**EVL Enah/Vasp-like in Sus scrofa**

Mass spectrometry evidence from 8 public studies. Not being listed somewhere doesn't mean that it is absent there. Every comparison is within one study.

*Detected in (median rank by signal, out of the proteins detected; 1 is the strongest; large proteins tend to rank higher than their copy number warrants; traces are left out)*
  jejunum	rank 710 of 3500 (1 study)
  ileum	rank 930 of 3300 (1 study)
  duodenum	rank 1300 of 3500 (1 study)
  lung	rank 1200 of 2800 (2 studies, 310 to 2100)
  cerebral cortex	rank 1700 of 4600 (1 study)
  peripheral blood mononuclear cells	rank 1400 of 2800 (1 study)
  lung lower lobe	rank 1700 of 3200 (1 study)
  lung upper lobe	rank 1800 of 2900 (1 study)
  stomach pylorus	rank 1800 of 3000 (1 study)
  caudate nucleus	rank 2500 of 5100 (1 study)
  lung	rank 2900 of 6100 (1 study)
  liver	rank 2800 of 5600 (1 study)
  proximal colon	rank 2400 of 3500 (1 study)

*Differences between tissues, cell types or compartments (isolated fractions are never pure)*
  gastrointestinal mucus of adult pig | jejunum vs proximal colon | 1.5-fold higher (n=3)